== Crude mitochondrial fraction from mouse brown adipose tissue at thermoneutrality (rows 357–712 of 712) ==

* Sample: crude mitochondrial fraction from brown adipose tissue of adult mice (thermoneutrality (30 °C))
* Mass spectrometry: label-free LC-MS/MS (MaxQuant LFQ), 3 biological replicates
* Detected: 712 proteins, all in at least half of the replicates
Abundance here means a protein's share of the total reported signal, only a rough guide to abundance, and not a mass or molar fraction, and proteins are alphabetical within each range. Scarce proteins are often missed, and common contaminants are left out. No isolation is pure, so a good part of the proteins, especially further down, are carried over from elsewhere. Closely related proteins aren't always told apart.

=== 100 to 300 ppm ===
Acss3 (Acyl-CoA synthetase short-chain family member 3, mitochondrial): annotated in: mitochondrion; Alas1 (5-aminolevulinate synthase, non-specific, mitochondrial): annotated in: mitochondrion; Apoh (Beta-2-glycoprotein 1): annotated in: secreted; Ctsz (Cathepsin Z): annotated in: lysosome; Dglucy (D-glutamate cyclase, mitochondrial): annotated in: mitochondrion; Fundc2 (FUN14 domain-containing protein 2): annotated in: mitochondrion and nucleus; Ldha (L-lactate dehydrogenase A chain): annotated in: cytoplasm; Mdh1 (Malate dehydrogenase, cytoplasmic): annotated in: cytoplasm and cytosol; Mmaa (Methylmalonic aciduria type A homolog, mitochondrial): annotated in: mitochondrion and cytoplasm; Mtarc2 (Mitochondrial amidoxime reducing component 2): annotated in: mitochondrion and peroxisome; Ndufaf2 (NADH dehydrogenase [ubiquinone] 1 alpha subcomplex assembly factor 2): annotated in: mitochondrion; Nfu1 (NFU1 iron-sulfur cluster scaffold homolog, mitochondrial): annotated in: mitochondrion and cytoplasm; Nmnat3 (Nicotinamide/nicotinic acid mononucleotide adenylyltransferase 3): annotated in: mitochondrion; Pnkd (Paroxysmal nonkinesiogenic dyskinesia); Ptcd3 (Small ribosomal subunit protein mS39): annotated in: mitochondrion; Serhl (Serine hydrolase-like protein): annotated in: cytoplasm and perinuclear region; Sfxn5 (Sideroflexin-5): annotated in: mitochondrion; Slc25a51 (Mitochondrial nicotinamide adenine dinucleotide transporter SLC25A51): annotated in: mitochondrion; Taco1 (Translational activator of cytochrome c oxidase 1): annotated in: mitochondrion; Tkt (Transketolase); Tmem143 (Transmembrane protein 143): annotated in: membrane.

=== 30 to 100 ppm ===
Abcd3 (ATP-binding cassette sub-family D member 3): annotated in: peroxisome; Acot11 (Acyl-coenzyme A thioesterase 11): annotated in: mitochondrion and cytoplasm; Agk (Acylglycerol kinase, mitochondrial): annotated in: mitochondrion; Aifm2 (Ferroptosis suppressor protein 1): annotated in: lipid droplet and cell membrane; Akr7a2 (Aflatoxin B1 aldehyde reductase member 2): annotated in: mitochondrion and Golgi; Anxa5 (Annexin A5); Apoa1 (Apolipoprotein A-I): annotated in: secreted; Apoc1 (Apolipoprotein C-I): annotated in: secreted; Apoe (Apolipoprotein E): annotated in: secreted and extracellular space; Arl8b/Arl8a (ADP-ribosylation factor-like protein 8B): annotated in: late endosome membrane and lysosome; Atp1b3 (Sodium/potassium-transporting ATPase subunit beta-3): annotated in: apical cell membrane and basolateral cell membrane; Atp2a1 (Sarcoplasmic/endoplasmic reticulum calcium ATPase 1): annotated in: endoplasmic reticulum and sarcoplasmic reticulum membrane; Atp2a2 (Sarcoplasmic/endoplasmic reticulum calcium ATPase 2): annotated in: endoplasmic reticulum and sarcoplasmic reticulum membrane; Atpaf2 (ATP synthase mitochondrial F1 complex assembly factor 2): annotated in: mitochondrion; Bcap31 (B-cell receptor-associated protein 31): annotated in: endoplasmic reticulum; Bckdk (Branched-chain alpha-ketoacid dehydrogenase kinase): annotated in: mitochondrion; Bola3 (BolA-like protein 3): annotated in: mitochondrion; Bpnt1 (3'(2'),5'-bisphosphate nucleotidase 1); Calu (Calumenin): annotated in: endoplasmic reticulum and Golgi; Canx (Calnexin): annotated in: endoplasmic reticulum and mitochondrion; Cav1 (Caveolin-1): annotated in: Golgi and cell membrane; Cavin2 (Caveolae-associated protein 2): annotated in: cytoplasm and cytosol; Cbr1 (Carbonyl reductase [NADPH] 1): annotated in: cytoplasm; Ccdc51 (Mitochondrial potassium channel): annotated in: mitochondrion.
Ccdc90b (Coiled-coil domain-containing protein 90B, mitochondrial): annotated in: mitochondrion; Cfh (Complement factor H): annotated in: secreted; Chchd1 (Small ribosomal subunit protein mS37): annotated in: mitochondrion and nucleus; Chchd2 (Coiled-coil-helix-coiled-coil-helix domain-containing protein 2): annotated in: nucleus and mitochondrion; Chchd4 (Mitochondrial intermembrane space import and assembly protein 40): annotated in: mitochondrion; Cmc2 (COX assembly mitochondrial protein 2 homolog): annotated in: mitochondrion; Coa3 (Cytochrome c oxidase assembly factor 3 homolog, mitochondrial): annotated in: mitochondrion; Col1a1 (Collagen alpha-1(I) chain): annotated in: secreted and extracellular space; Comtd1 (Catechol O-methyltransferase domain-containing protein 1): annotated in: membrane; Coq4 (Ubiquinone biosynthesis protein COQ4 homolog, mitochondrial): annotated in: mitochondrion; Cox17 (Cytochrome c oxidase copper chaperone): annotated in: mitochondrion and cytoplasm; Cox20 (Cytochrome c oxidase assembly protein COX20, mitochondrial): annotated in: mitochondrion; Crip2 (Cysteine-rich protein 2); Cryz (Quinone oxidoreductase): annotated in: cytoplasm; Cyb5b (Cytochrome b5 type B): annotated in: mitochondrion; Cyp27a1 (Sterol 26-hydroxylase, mitochondrial): annotated in: mitochondrion; Dap3 (Small ribosomal subunit protein mS29): annotated in: mitochondrion; Dcn (Decorin): annotated in: secreted and extracellular space; Dhodh (Dihydroorotate dehydrogenase (quinone), mitochondrial): annotated in: mitochondrion; Dhrs7b (Dehydrogenase/reductase SDR family member 7B): annotated in: endoplasmic reticulum; Dmac2l (ATP synthase subunit s, mitochondrial): annotated in: mitochondrion; Dnajc11 (DnaJ homolog subfamily C member 11): annotated in: mitochondrion; Ecsit (Evolutionarily conserved signaling intermediate in Toll pathway, mitochondrial): annotated in: cytoplasm and nucleus; Eef2 (Elongation factor 2): annotated in: cytoplasm and nucleus.
Ehhadh (Peroxisomal bifunctional enzyme): annotated in: peroxisome; Ethe1 (Persulfide dioxygenase ETHE1, mitochondrial): annotated in: cytoplasm and nucleus; Fabp3 (Fatty acid-binding protein, heart): annotated in: cytoplasm; Fam136a (Protein FAM136A); Fam210a (Protein FAM210A): annotated in: membrane and mitochondrion; Fasn (Fatty acid synthase): annotated in: cytoplasm and melanosome; Fdx1 (Adrenodoxin, mitochondrial): annotated in: mitochondrion; Fech (Ferrochelatase, mitochondrial): annotated in: mitochondrion; Fga (Fibrinogen alpha chain): annotated in: secreted; Fgb (Fibrinogen beta chain): annotated in: secreted; Fgg (Fibrinogen gamma chain): annotated in: secreted; Gadd45gip1 (Large ribosomal subunit protein mL64): annotated in: mitochondrion and nucleus; Ganab (Neutral alpha-glucosidase AB): annotated in: endoplasmic reticulum and Golgi; Gfm2 (Ribosome-releasing factor 2, mitochondrial): annotated in: mitochondrion; Ghitm (Growth hormone-inducible transmembrane protein): annotated in: mitochondrion; Glul (Glutamine synthetase): annotated in: cytoplasm and cytosol; Gnai2 (Guanine nucleotide-binding protein G(i) subunit alpha-2): annotated in: cytoplasm and cytoskeleton; Gnb1 (Guanine nucleotide-binding protein G(I)/G(S)/G(T) subunit beta-1); Gpx1 (Glutathione peroxidase 1): annotated in: cytoplasm and mitochondrion; Grhpr (Glyoxylate reductase/hydroxypyruvate reductase); Grn (Progranulin): annotated in: secreted and lysosome; Gstz1 (Maleylacetoacetate isomerase): annotated in: cytoplasm; H1-0 (Histone H1.0): annotated in: nucleus and chromosome; H1-4/H1-1 (Histone H1.4): annotated in: nucleus and chromosome.
Hccs (Holocytochrome c-type synthase): annotated in: mitochondrion and membrane; Hk1 (Hexokinase-1): annotated in: mitochondrion and cytoplasm; Hnrnpa2b1 (Heterogeneous nuclear ribonucleoproteins A2/B1): annotated in: nucleus and nucleoplasm; Hscb (Iron-sulfur cluster co-chaperone protein HscB): annotated in: cytoplasm and mitochondrion; Hsd17b12 (Very-long-chain 3-oxoacyl-CoA reductase): annotated in: endoplasmic reticulum; Htra2 (Serine protease HTRA2, mitochondrial): annotated in: mitochondrion; Isca1 (Iron-sulfur cluster assembly 1 homolog, mitochondrial): annotated in: mitochondrion; Klhdc7a (Kelch domain-containing protein 7A): annotated in: membrane; L2hgdh (L-2-hydroxyglutarate dehydrogenase, mitochondrial): annotated in: mitochondrion; Lamp1 (Lysosome-associated membrane glycoprotein 1): annotated in: lysosome and endosome membrane; Lamp2 (Lysosome-associated membrane glycoprotein 2): annotated in: lysosome and endosome membrane; Lamtor1 (Ragulator complex protein LAMTOR1): annotated in: lysosome and late endosome membrane; Ldhb (L-lactate dehydrogenase B chain): annotated in: cytoplasm and mitochondrion; Lyrm7 (Complex III assembly factor LYRM7): annotated in: mitochondrion; Maip1 (m-AAA protease-interacting protein 1, mitochondrial): annotated in: mitochondrion; Maoa (Amine oxidase [flavin-containing] A): annotated in: mitochondrion; Mavs (Mitochondrial antiviral-signaling protein): annotated in: mitochondrion and peroxisome; Mcat (Malonyl-CoA-acyl carrier protein transacylase, mitochondrial): annotated in: mitochondrion; Mcee (Methylmalonyl-CoA epimerase, mitochondrial): annotated in: mitochondrion; Mcur1 (Mitochondrial calcium uniporter regulator 1): annotated in: mitochondrion; Me3 (NADP-dependent malic enzyme, mitochondrial): annotated in: mitochondrion; Mgll (Monoglyceride lipase): annotated in: cytoplasm and cytosol; Mmab (Corrinoid adenosyltransferase MMAB): annotated in: mitochondrion; Mrpl1 (Large ribosomal subunit protein uL1m): annotated in: mitochondrion.
Mrpl11 (Large ribosomal subunit protein uL11m): annotated in: mitochondrion; Mrpl13 (Large ribosomal subunit protein uL13m): annotated in: mitochondrion; Mrpl14 (Large ribosomal subunit protein uL14m): annotated in: mitochondrion; Mrpl15 (Large ribosomal subunit protein uL15m): annotated in: mitochondrion; Mrpl19 (Large ribosomal subunit protein bL19m): annotated in: mitochondrion; Mrpl23 (Large ribosomal subunit protein uL23m): annotated in: mitochondrion; Mrpl37 (Large ribosomal subunit protein mL37): annotated in: mitochondrion; Mrpl38 (Large ribosomal subunit protein mL38): annotated in: mitochondrion; Mrpl39 (Large ribosomal subunit protein mL39): annotated in: mitochondrion; Mrpl40 (Large ribosomal subunit protein mL40): annotated in: mitochondrion; Mrpl43 (Large ribosomal subunit protein mL43): annotated in: mitochondrion; Mrpl44 (Large ribosomal subunit protein mL44): annotated in: mitochondrion; Mrpl46 (Large ribosomal subunit protein mL46): annotated in: mitochondrion; Mrpl49 (Large ribosomal subunit protein mL49): annotated in: mitochondrion; Mrpl58 (Large ribosomal subunit protein mL62): annotated in: mitochondrion; Mrps22 (Small ribosomal subunit protein mS22): annotated in: mitochondrion; Mrps26 (Small ribosomal subunit protein mS26): annotated in: mitochondrion; Mrps27 (Small ribosomal subunit protein mS27): annotated in: cytoplasm and mitochondrion; Mrps28 (Small ribosomal subunit protein bS1m): annotated in: mitochondrion; Mrps35 (Small ribosomal subunit protein mS35): annotated in: mitochondrion; Mrps5 (Small ribosomal subunit protein uS5m): annotated in: mitochondrion; Mrps9 (Small ribosomal subunit protein uS9m): annotated in: mitochondrion; Msn (Moesin): annotated in: cell membrane and cytoplasm; Mtif2 (Translation initiation factor IF-2, mitochondrial): annotated in: mitochondrion.
Mtnd1 (NADH-ubiquinone oxidoreductase chain 1): annotated in: mitochondrion; Mtnd5 (NADH-ubiquinone oxidoreductase chain 5): annotated in: mitochondrion; Mtres1 (Mitochondrial transcription rescue factor 1): annotated in: mitochondrion; Myh1 (Myosin-1): annotated in: cytoplasm and myofibril; Myl11 (Myosin regulatory light chain 11); Myo1c (Unconventional myosin-Ic): annotated in: cytoplasm and nucleus; Naxd (ATP-dependent (S)-NAD(P)H-hydrate dehydratase): annotated in: mitochondrion; Ndufaf1 (Complex I intermediate-associated protein 30, mitochondrial): annotated in: mitochondrion; Ndufaf4 (NADH dehydrogenase [ubiquinone] 1 alpha subcomplex assembly factor 4): annotated in: mitochondrion and membrane; Ndufb1 (NADH dehydrogenase [ubiquinone] 1 beta subcomplex subunit 1): annotated in: mitochondrion; Ndufb11 (NADH dehydrogenase [ubiquinone] 1 beta subcomplex subunit 11, mitochondrial): annotated in: mitochondrion; Nfs1 (Cysteine desulfurase): annotated in: mitochondrion; Npc2 (NPC intracellular cholesterol transporter 2): annotated in: secreted and endoplasmic reticulum; Nudt13 (NAD(P)H pyrophosphatase NUDT13, mitochondrial): annotated in: mitochondrion; Opa3 (Optic atrophy 3 protein homolog): annotated in: mitochondrion; Oxnad1 (Oxidoreductase NAD-binding domain-containing protein 1); P4hb (Protein disulfide-isomerase): annotated in: endoplasmic reticulum and melanosome; Pam16 (Mitochondrial import inner membrane translocase subunit TIM16): annotated in: mitochondrion; Pcbd2 (Pterin-4-alpha-carbinolamine dehydratase 2); Pck2 (Phosphoenolpyruvate carboxykinase [GTP], mitochondrial): annotated in: mitochondrion; Pdia4 (Protein disulfide-isomerase A4): annotated in: endoplasmic reticulum and melanosome; Pdia6 (Protein disulfide-isomerase A6): annotated in: endoplasmic reticulum and cell membrane; Pdp2 ([Pyruvate dehydrogenase [acetyl-transferring]]-phosphatase 2, mitochondrial): annotated in: mitochondrion; Pgam1 (Phosphoglycerate mutase 1).
Pgk1 (Phosphoglycerate kinase 1): annotated in: cytoplasm and cytosol; Phyh (Phytanoyl-CoA dioxygenase, peroxisomal): annotated in: peroxisome; Pmpcb (Mitochondrial-processing peptidase subunit beta): annotated in: mitochondrion; Pnpt1 (Polyribonucleotide nucleotidyltransferase 1, mitochondrial): annotated in: cytoplasm and mitochondrion; Poldip2 (Polymerase delta-interacting protein 2): annotated in: mitochondrion and nucleus; Por (NADPH--cytochrome P450 reductase): annotated in: endoplasmic reticulum; Ppib (Peptidyl-prolyl cis-trans isomerase B): annotated in: endoplasmic reticulum and melanosome; Prdx2 (Peroxiredoxin-2): annotated in: cytoplasm; Prkcsh (Glucosidase 2 subunit beta): annotated in: endoplasmic reticulum; Prodh (Proline dehydrogenase 1, mitochondrial): annotated in: mitochondrion; Qdpr (Dihydropteridine reductase); Rab10 (Ras-related protein Rab-10): annotated in: cytoplasmic vesicle membrane and Golgi; Rab11b/Rab11a (Ras-related protein Rab-11B): annotated in: recycling endosome membrane and cytoplasmic vesicle; Rab14 (Ras-related protein Rab-14): annotated in: recycling endosome and early endosome membrane; Rab18 (Ras-related protein Rab-18): annotated in: endoplasmic reticulum and Golgi; Rab1a (Ras-related protein Rab-1A): annotated in: Golgi and endoplasmic reticulum; Rab2a/Rab2b (Ras-related protein Rab-2A): annotated in: endoplasmic reticulum and melanosome; Rab5c (Ras-related protein Rab-5C): annotated in: cell membrane and early endosome membrane; Rac1/Rac3/Rac2 (Ras-related C3 botulinum toxin substrate 1): annotated in: cell membrane and melanosome; Rap1a/Rap1b (Ras-related protein Rap-1A): annotated in: cell membrane and cell junction; Rdh13 (Retinol dehydrogenase 13): annotated in: mitochondrion; Reep5 (Receptor expression-enhancing protein 5): annotated in: endoplasmic reticulum and sarcoplasmic reticulum membrane; Rhot1 (Mitochondrial Rho GTPase 1): annotated in: mitochondrion; Rmnd1 (Required for meiotic nuclear division protein 1 homolog): annotated in: mitochondrion.
Rplp0 (Large ribosomal subunit protein uL10): annotated in: nucleus and cytoplasm; Rplp2 (Large ribosomal subunit protein P2); Shmt2 (Serine hydroxymethyltransferase, mitochondrial): annotated in: mitochondrion and cytoplasm; Sirt3 (NAD-dependent protein deacetylase sirtuin-3): annotated in: mitochondrion and cytoplasm; Sirt5 (NAD-dependent protein deacylase sirtuin-5, mitochondrial): annotated in: mitochondrion and cytoplasm; Slc35a4; Slirp (SRA stem-loop-interacting RNA-binding protein, mitochondrial): annotated in: mitochondrion and nucleus; Spg7 (Mitochondrial inner membrane m-AAA protease component paraplegin): annotated in: mitochondrion; Spr (Sepiapterin reductase): annotated in: cytoplasm; Spta1 (Spectrin alpha chain, erythrocytic 1): annotated in: cytoplasm and cytoskeleton; Ssbp1 (Single-stranded DNA-binding protein, mitochondrial): annotated in: mitochondrion; Steap4 (Metalloreductase STEAP4): annotated in: cell membrane and Golgi; Suox (Sulfite oxidase, mitochondrial): annotated in: mitochondrion; Supv3l1 (ATP-dependent RNA helicase SUPV3L1, mitochondrial): annotated in: nucleus and mitochondrion; Tbrg4 (FAST kinase domain-containing protein 4): annotated in: mitochondrion; Tf (Serotransferrin): annotated in: secreted; Timm23 (Mitochondrial import inner membrane translocase subunit Tim23): annotated in: mitochondrion; Timm8a1 (Mitochondrial import inner membrane translocase subunit Tim8 A): annotated in: mitochondrion; Timmdc1 (Complex I assembly factor TIMMDC1, mitochondrial): annotated in: mitochondrion; Tmem126a (Transmembrane protein 126A): annotated in: mitochondrion; Tmem65 (Transmembrane protein 65): annotated in: cell membrane and mitochondrion; Tmt1a (Methyltransferase like 7A1); Tomm40 (Mitochondrial import receptor subunit TOM40 homolog): annotated in: mitochondrion; Tpi1 (Triosephosphate isomerase): annotated in: cytoplasm.
Tpp1 (Tripeptidyl-peptidase 1): annotated in: lysosome and melanosome; Tubb5 (Tubulin beta-5 chain): annotated in: cytoplasm and cytoskeleton; Txn (Thioredoxin): annotated in: nucleus and cytoplasm; Uqcc1 (Ubiquinol-cytochrome c reductase complex assembly factor 1): annotated in: mitochondrion and cytoplasmic vesicle; Uqcc2 (Ubiquinol-cytochrome c reductase complex assembly factor 2): annotated in: mitochondrion; Vapb (Vesicle-associated membrane protein-associated protein B): annotated in: endoplasmic reticulum.

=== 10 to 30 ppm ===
Abcb10 (ATP-binding cassette sub-family B member 10, mitochondrial): annotated in: mitochondrion; Abcb7 (Iron-sulfur clusters transporter ABCB7, mitochondrial): annotated in: mitochondrion; Acly (ATP-citrate synthase): annotated in: cytoplasm and cytosol; Acp6 (Lysophosphatidic acid phosphatase type 6): annotated in: mitochondrion; Acyp2 (Acylphosphatase-2); Adck1 (AarF domain-containing protein kinase 1): annotated in: mitochondrion; Afg3l1 (Mitochondrial inner membrane m-AAA protease component AFG3L1): annotated in: mitochondrion; Agpat2 (1-acyl-sn-glycerol-3-phosphate acyltransferase beta): annotated in: endoplasmic reticulum; Aldh3a2 (Aldehyde dehydrogenase family 3 member A2): annotated in: membrane and microsome membrane; Amacr (Alpha-methylacyl-CoA racemase): annotated in: peroxisome and mitochondrion; Armc10 (Armadillo repeat-containing protein 10): annotated in: endoplasmic reticulum and mitochondrion; Arsa/Galns (Arylsulfatase A): annotated in: endoplasmic reticulum and lysosome; Asah1 (Acid ceramidase): annotated in: lysosome and secreted; Atad1 (Outer mitochondrial transmembrane helix translocase): annotated in: mitochondrion and peroxisome; B2m (Beta-2-microglobulin): annotated in: secreted; Bcs1l (Mitochondrial chaperone BCS1): annotated in: mitochondrion.
Cars2 (Probable cysteine--tRNA ligase, mitochondrial): annotated in: mitochondrion; Cbr2 (Carbonyl reductase [NADPH] 2): annotated in: mitochondrion; Cdc42 (Cell division control protein 42 homolog): annotated in: cell membrane and midbody; Clpb (Mitochondrial disaggregase): annotated in: mitochondrion; Coa6 (Cytochrome c oxidase assembly factor 6 homolog): annotated in: mitochondrion; Col1a2 (Collagen alpha-2(I) chain): annotated in: secreted and extracellular space; Cyb5r1 (NADH-cytochrome b5 reductase 1): annotated in: membrane; Dhrs1 (Dehydrogenase/reductase SDR family member 1): annotated in: endoplasmic reticulum; Dhrs7 (Dehydrogenase/reductase SDR family member 7): annotated in: endoplasmic reticulum; Epb41l2 (Band 4.1-like protein 2): annotated in: cytoplasm and cytoskeleton; Erlin2 (Erlin-2): annotated in: endoplasmic reticulum; Fabp5 (Fatty acid-binding protein 5): annotated in: cytoplasm and nucleus; Fmo1 (Flavin-containing monooxygenase 1): annotated in: endoplasmic reticulum; Gnaq (Guanine nucleotide-binding protein G(q) subunit alpha): annotated in: cell membrane and Golgi; Gpi (Glucose-6-phosphate isomerase): annotated in: cytoplasm and secreted; Gstm7/Gstm2/Gstm1 (Glutathione S-transferase Mu 7): annotated in: cytoplasm.
Gstp1/Gstp2 (Glutathione S-transferase P 1): annotated in: cytoplasm and mitochondrion; H6pd (GDH/6PGL endoplasmic bifunctional protein): annotated in: endoplasmic reticulum; Hagh (Hydroxyacylglutathione hydrolase, mitochondrial): annotated in: mitochondrion and cytoplasm; Hars2 (Histidine--tRNA ligase, mitochondrial): annotated in: mitochondrion; Hdhd5 (Haloacid dehalogenase-like hydrolase domain-containing 5); Hmgb1 (High mobility group protein B1): annotated in: nucleus and cytoplasm; Hyou1 (Hypoxia up-regulated protein 1): annotated in: endoplasmic reticulum; Idh1 (Isocitrate dehydrogenase [NADP] cytoplasmic): annotated in: cytoplasm and cytosol; Ighg2b (Immunoglobulin heavy constant gamma 2B): annotated in: cell membrane and secreted; Ighm (Immunoglobulin heavy constant mu): annotated in: secreted and cell membrane; Igkc (Immunoglobulin kappa constant); Itgb1 (Integrin beta-1): annotated in: cell membrane and cell projection; Lars2 (Probable leucine--tRNA ligase, mitochondrial): annotated in: mitochondrion; Lgals1 (Galectin-1): annotated in: secreted and extracellular space; Marcks (Myristoylated alanine-rich C-kinase substrate): annotated in: cell membrane and cytoplasm; Mbp (Myelin basic protein): annotated in: myelin membrane and cytoplasm.
Mfn2 (Mitofusin-2): annotated in: mitochondrion; Mif (Macrophage migration inhibitory factor): annotated in: secreted and cytoplasm; Mipep (Mitochondrial intermediate peptidase): annotated in: mitochondrion; Mrpl10 (Large ribosomal subunit protein uL10m): annotated in: mitochondrion; Mrpl21 (Large ribosomal subunit protein bL21m): annotated in: mitochondrion; Mrpl22 (Large ribosomal subunit protein uL22m): annotated in: mitochondrion; Mrpl45 (Large ribosomal subunit protein mL45): annotated in: mitochondrion; Mrpl47 (Large ribosomal subunit protein uL29m): annotated in: mitochondrion; Mrpl53 (Large ribosomal subunit protein mL53): annotated in: mitochondrion; Mrps10 (Small ribosomal subunit protein uS10m): annotated in: mitochondrion; Mrps15 (Small ribosomal subunit protein uS15m): annotated in: mitochondrion; Mrps18b (Small ribosomal subunit protein mS40): annotated in: mitochondrion; Mrps2 (Small ribosomal subunit protein uS2m): annotated in: mitochondrion; Mrps31 (Small ribosomal subunit protein mS31): annotated in: mitochondrion; Mrps6 (Small ribosomal subunit protein bS6m): annotated in: mitochondrion; Mrps7 (Small ribosomal subunit protein uS7m): annotated in: mitochondrion.
Msra (Mitochondrial peptide methionine sulfoxide reductase): annotated in: mitochondrion and cytoplasm; Msrb2 (Methionine-R-sulfoxide reductase B2, mitochondrial): annotated in: mitochondrion; Mtx3 (Metaxin); Myh9 (Myosin-9): annotated in: cytoplasm and cytoskeleton; Myl6 (Myosin light polypeptide 6); Naga (Alpha-N-acetylgalactosaminidase): annotated in: lysosome; Nit1 (Deaminated glutathione amidase): annotated in: mitochondrion and cytoplasm; Nlrx1 (NLR family member X1): annotated in: mitochondrion; Oxa1l (Mitochondrial inner membrane protein OXA1L): annotated in: mitochondrion; Oxld1 (Oxidoreductase-like domain-containing protein 1); Oxsm (3-oxoacyl-[acyl-carrier-protein] synthase, mitochondrial): annotated in: mitochondrion; Park7 (Parkinson disease protein 7 homolog): annotated in: cell membrane and cytoplasm; Parl (Presenilin-associated rhomboid-like protein, mitochondrial): annotated in: mitochondrion and nucleus; Pgls (6-phosphogluconolactonase): annotated in: cytoplasm; Pgrmc2 (Membrane-associated progesterone receptor component 2): annotated in: membrane and nucleus; Plbd1 (Phospholipase B-like 1): annotated in: lysosome.
Pnpla8 (Calcium-independent phospholipase A2-gamma): annotated in: endoplasmic reticulum and mitochondrion; Pon3 (Serum paraoxonase/lactonase 3): annotated in: secreted and extracellular space; Ppt1 (Palmitoyl-protein thioesterase 1): annotated in: lysosome and secreted; Prdx6 (Peroxiredoxin-6): annotated in: cytoplasm and lysosome; Pycr2 (Pyrroline-5-carboxylate reductase 2): annotated in: cytoplasm and mitochondrion; Rab35 (Ras-related protein Rab-35): annotated in: cell membrane and membrane; Rab5b (Ras-related protein Rab-5B): annotated in: cell membrane and early endosome membrane; Rala (Ras-related protein Ral-A): annotated in: cell membrane and cleavage furrow; Ralb (Ras-related protein Ral-B): annotated in: cell membrane and midbody; Rars2 (Probable arginine--tRNA ligase, mitochondrial): annotated in: mitochondrion; Rhoa/Rhoc/Rhob (Transforming protein RhoA): annotated in: cell membrane and cytoplasm; Rhot2 (Mitochondrial Rho GTPase 2): annotated in: mitochondrion; Rpl12 (Large ribosomal subunit protein uL11): annotated in: cytoplasm; Rpl13 (Large ribosomal subunit protein eL13): annotated in: cytoplasm; Rpn1 (Dolichyl-diphosphooligosaccharide--protein glycosyltransferase subunit 1): annotated in: endoplasmic reticulum; Rpn2 (Dolichyl-diphosphooligosaccharide--protein glycosyltransferase subunit 2): annotated in: endoplasmic reticulum.
Rtn3 (Reticulon-3): annotated in: endoplasmic reticulum and Golgi; Rtn4 (Reticulon-4): annotated in: endoplasmic reticulum and cell membrane; Sars2 (Serine--tRNA ligase, mitochondrial): annotated in: mitochondrion; Scpep1 (Retinoid-inducible serine carboxypeptidase): annotated in: secreted; Sdhd (Succinate dehydrogenase [ubiquinone] cytochrome b small subunit, mitochondrial): annotated in: mitochondrion; Serpina1e (Alpha-1-antitrypsin 1-5): annotated in: secreted; Serpina3k (Serine protease inhibitor A3K): annotated in: secreted; Slc1a5 (Neutral amino acid transporter B(0)): annotated in: cell membrane and melanosome; Sptb (Spectrin beta chain, erythrocytic): annotated in: cytoplasm and cytoskeleton; Sqor (Sulfide:quinone oxidoreductase, mitochondrial): annotated in: mitochondrion; Stom (Stomatin): annotated in: cell membrane and cytoplasm; Surf1 (Surfeit locus protein 1): annotated in: mitochondrion; Tars2 (Threonine--tRNA ligase, mitochondrial): annotated in: mitochondrion; Timm10b (Mitochondrial import inner membrane translocase subunit Tim10 B): annotated in: mitochondrion; Timm8b (Mitochondrial import inner membrane translocase subunit Tim8 B): annotated in: mitochondrion; Tln1 (Talin-1): annotated in: cell projection and ruffle membrane.
Tomm7 (Mitochondrial import receptor subunit TOM7 homolog): annotated in: mitochondrion; Tpd52l2 (Tumor protein D54); Tpm1 (Tropomyosin alpha-1 chain): annotated in: cytoplasm and cytoskeleton; Ucp3 (Putative mitochondrial transporter UCP3): annotated in: mitochondrion; Uqcc3 (Ubiquinol-cytochrome-c reductase complex assembly factor 3): annotated in: mitochondrion; Uqcc5 (Ubiquinol-cytochrome c reductase complex assembly factor 5): annotated in: mitochondrion; Vars2 (Valine--tRNA ligase, mitochondrial): annotated in: mitochondrion; Ywhab (14-3-3 protein beta/alpha): annotated in: cytoplasm and melanosome; Ywhaz (14-3-3 protein zeta/delta): annotated in: cytoplasm and melanosome.

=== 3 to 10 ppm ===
Ca4 (Carbonic anhydrase 4): annotated in: cell membrane; Ccdc127 (Coiled-coil domain-containing protein 127); Coa7 (Cytochrome c oxidase assembly factor 7): annotated in: mitochondrion; Col6a1 (Collagen alpha-1(VI) chain): annotated in: secreted and extracellular space; Csrp1 (Cysteine and glycine-rich protein 1): annotated in: nucleus; H2-K1 (H-2 class I histocompatibility antigen, K-B alpha chain): annotated in: membrane; Lamtor5 (Ragulator complex protein LAMTOR5): annotated in: lysosome and cytoplasm; Mfn1 (Mitofusin-1): annotated in: mitochondrion; Miga2 (Mitoguardin 2): annotated in: mitochondrion; Mpp1 (55 kDa erythrocyte membrane protein): annotated in: cell membrane and cell projection; Mrpl32 (Large ribosomal subunit protein bL32m): annotated in: mitochondrion; Rnaset2 (Ribonuclease T2); Rpl8 (Large ribosomal subunit protein uL2): annotated in: cytoplasm; Sacm1l (Phosphatidylinositol-3-phosphatase SAC1): annotated in: endoplasmic reticulum and Golgi; Sec22b (Vesicle-trafficking protein SEC22b): annotated in: endoplasmic reticulum and Golgi; Yme1l1 (ATP-dependent zinc metalloprotease YME1L1): annotated in: mitochondrion.